**Tsc22d2 TSC22 domain family protein 2, Mus musculus**

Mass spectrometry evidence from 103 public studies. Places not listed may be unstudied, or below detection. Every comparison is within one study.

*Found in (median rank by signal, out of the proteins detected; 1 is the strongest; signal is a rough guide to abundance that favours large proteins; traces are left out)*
ovary [no. 520 of 7900 (1 study)]
pancreatic cancer cells [no. 720 of 7100 (1 study)]
gonadal white adipocytes [no. 980 of 7600 (1 study)]
skin fibroblasts [no. 1300 of 5400 (1 study)]
small cell lung cancer cells [no. 1400 of 5700 (1 study)]
oocytes [no. 1200 of 3900 (2 studies, 240 to 2200)]
cortex [no. 1600 of 6700 (1 study)]
reprogrammed hepatocytes [no. 1300 of 3800 (1 study)]
hematopoietic progenitor cells [no. 2000 of 6600 (1 study)]
fibroblasts [no. 2400 of 7900 (1 study)]
testis [no. 2400 of 7800 (4 studies, 1100 to 3100)]
NIH-3T3 cells [no. 2600 of 6800 (1 study)]
pancreatic epithelial cells [no. 2300 of 5400 (1 study)]
reticulocytes [no. 1700 of 2700 (1 study)]
hippocampus [no. 2800 of 6700 (4 studies, 1500 to 4900)]
bEnd.3 cells [no. 2500 of 5600 (1 study)]
cerebral cortex [no. 2500 of 5000 (3 studies, 1600 to 3500)]
Hepa 1-6 cells [no. 3100 of 7800 (1 study)]
liver sinusoidal endothelial cells [no. 2900 of 6500 (1 study)]
striatum [no. 3200 of 7200 (2 studies, 3100 to 3400)]
mast cells [no. 3200 of 6600 (1 study)]
spinal cord stem cell cultures [no. 2800 of 4900 (1 study)]
cortical neurons [no. 3400 of 6900 (3 studies, 3200 to 5100)]
skeletal muscle [no. 2900 of 5100 (2 studies, 1800 to 4000)]
MH22a cells [no. 3200 of 6300 (1 study)]
embryonic fibroblasts [no. 3400 of 6700 (10 studies, middle half 2500 to 3800)]
hypothalamus [no. 3300 of 6300 (3 studies, 3000 to 4200)]
colon [no. 3900 of 8800 (1 study)]
lung fibroblasts [no. 3500 of 7100 (1 study)]
embryonic stem cells [no. 3000 of 5000 (3 studies, 2600 to 4500)]
liver [no. 3400 of 6600 (7 studies, 2700 to 5900)]
heart [no. 3100 of 5300 (2 studies, 2100 to 4200)]
podocytes [no. 3800 of 7400 (1 study)]
lung [no. 4200 of 8800 (4 studies, 2100 to 5500)]
right atrium [no. 3300 of 5500 (1 study)]
left ventricle [no. 3200 of 4900 (1 study)]
CD8+ T cells [no. 4000 of 7700 (3 studies, 3000 to 5200)]
neuroblastoma tumor [no. 4200 of 8200 (2 studies, 2500 to 6000)]
right ventricle [no. 3300 of 5100 (1 study)]
glomerulus [no. 4000 of 7400 (2 studies, 3100 to 5000)]
visceral adipose tissue [no. 4500 of 8700 (1 study)]
brain [no. 3900 of 6700 (10 studies, middle half 3400 to 4300)]
somites [no. 4300 of 7500 (1 study)]
left atrium [no. 3700 of 5500 (1 study)]
C2C12 cells [no. 3900 of 6100 (2 studies, 3000 to 4800)]
primary myoblasts [no. 3900 of 6000 (1 study)]
primary neurons [no. 4900 of 9200 (1 study)]
LM3 cells [no. 3900 of 5800 (1 study)]
anterior presomitic mesoderm [no. 4500 of 7500 (1 study)]
kidney [no. 4700 of 8200 (3 studies, 3800 to 5200)]
subcutaneous adipose tissue [no. 4900 of 8700 (1 study)]
posterior presomitic mesoderm [no. 4600 of 7400 (1 study)]
mini-oocytes [no. 4200 of 6000 (1 study)]
peritoneal macrophages [no. 4500 of 6800 (1 study)]
kidney tubules [no. 4400 of 6600 (1 study)]
thalamus [no. 5400 of 8800 (1 study)]
retina [no. 5100 of 7700 (1 study)]
IMG microglial cells [no. 5300 of 8300 (1 study)]
BV-2 cells [no. 5300 of 8100 (1 study)]
thoracic aorta [no. 5300 of 7900 (1 study)]
hepatoma cells [no. 5700 of 8600 (1 study)]
glomeruli [no. 6600 of 9700 (1 study)]

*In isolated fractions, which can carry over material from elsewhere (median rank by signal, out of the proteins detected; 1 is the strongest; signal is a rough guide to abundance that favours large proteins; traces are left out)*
bone marrow, membranes [no. 2100 of 8900 (1 study)]

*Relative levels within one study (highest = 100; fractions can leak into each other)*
brain 100, kidney 56, liver 55
fractions of 4T1 cells: motile vesicles 100, blebbisomes 23, small extracellular vesicles 10, large extracellular vesicles 10

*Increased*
primary B cells from mouse lymph nodes | activated vs naive | 2.6× (n=3)
B cells purified from lymph nodes of adult C57BL/6 mice | anti-CD40 + IL-4 (40 h) vs naive | 1.7× (n=3)

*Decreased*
B cells purified from lymph nodes of adult C57BL/6 mice | anti-IgM + anti-CD40 (40 h) vs naive | 1.6× (n=3)
membrane fraction of bone marrow cells from INR leukemic mice cultured ex vivo | methyl beta-cyclodextrin (6 h) vs vehicle | 1.8× (n=3)
mouse embryonic fibroblasts and early iPSC colonies during reprogramming with Yamanaka factors | CYLD-deficient vs wild-type, day 3 of reprogramming | 2.2× (n=3)
mouse embryonic fibroblasts and early iPSC colonies during reprogramming with Yamanaka factors | CYLD-deficient vs wild-type, day 4 of reprogramming | 1.7× (n=3)
kidney of C57BL/6J mice | 4 weeks vs 1 week of age | 1.7× (n=10)
Lin-negative leukemia stem cells sorted from spleens of leukemic mice | Slc6a6 (TauT) knockout vs wild type | 1.9× (n=5)
liver tissue of adult male C57BL/6N mice on a chow diet | IMT vs vehicle, both on a chow diet | 1.6× (n=3)
liver tissue of adult male C57BL/6N mice on a high-fat diet vs liver tissue of adult male C57BL/6N mice on a chow diet | high-fat diet vs chow diet, both vehicle-treated | 2.2× (n=3)
oocytes isolated from mouse ovaries | postnatal day 5 vs day 2 | 1.6× (n=6)

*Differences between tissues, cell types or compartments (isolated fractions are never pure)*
extracellular vesicles from mouse 4T1 breast cancer cells | MoVes vs small EVs | 11× higher (n=3)
extracellular vesicles from mouse 4T1 breast cancer cells | MoVes vs large EVs | 8.7× higher (n=3)
Mus musculus | kidney vs brain | 1.8× lower (n=2)
Mus musculus nuclear extract | kidney vs liver, ZT4 | 2.7× higher (n=3)
Mus musculus | liver vs brain | 1.8× lower (n=2)

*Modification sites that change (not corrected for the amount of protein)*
S587 phosphorylation (E9Q7M2): mouse 3T3-L1 adipocytes differentiated in culture | chronic insulin vs untreated, both insulin-stimulated | 1.7× higher (n=4)
S587 phosphorylation (E9Q7M2): mouse 3T3-L1 adipocytes differentiated in culture | dexamethasone vs untreated, both insulin-stimulated | 1.8× higher (n=4)
S587 phosphorylation (E9Q7M2): mouse 3T3-L1 adipocytes differentiated in culture | dexamethasone vs untreated, both unstimulated | 1.8× higher (n=4)
S587 phosphorylation (E9Q7M2): ULK1/ULK2 double knockout mouse embryonic fibroblasts | HBSS starvation (1 h) vs fed DMEM, in ULK1-re-expressing cells | 1.6× higher (n=5)
S587 phosphorylation (E9Q7M2): quiescent primary lung fibroblasts from mice, grown to confluence in culture | 450 mOsm/l medium vs 350 mOsm/l control, both at 37 °C | 2.1× higher (n=2)
S587 phosphorylation (E9Q7M2): quiescent primary lung fibroblasts from mice, grown to confluence in culture | 32 °C vs 37 °C, both in 350 mOsm/l medium | 1.4× lower (n=2)
S587 phosphorylation (E9Q7M2): muscle bundles of mice | compound 258 (2 h) vs vehicle (2 h) | 5.4× higher (n=5)
S587 phosphorylation (E9Q7M2): muscle bundles of mice | compound 258 (30 min) vs vehicle (30 min) | 4.7× higher (n=5)
T195 phosphorylation (E9Q7M2): mouse Ba/F3 pro-B cells expressing JAK2 V617F | Ybx1 shRNA knockdown vs non-targeting shRNA | quantified only in shNT control (n=4)
T195 phosphorylation (E9Q7M2): quiescent primary lung fibroblasts from mice, grown to confluence in culture | 32 °C vs 37 °C, both in 350 mOsm/l medium | 2× lower (n=2)